# NADH-ubiquinone oxidoreductase 78 kDa subunit, mitochondrial (nuo78), Neurospora crassa

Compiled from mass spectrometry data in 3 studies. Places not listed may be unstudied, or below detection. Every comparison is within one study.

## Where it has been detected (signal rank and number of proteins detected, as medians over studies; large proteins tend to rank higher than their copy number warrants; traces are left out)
- conidia	#130 of 3600 (1 study)
- mycelium	#150 of 3600 (1 study)
- cultured cells	#230 of 3200 (2 studies, 220 to 240)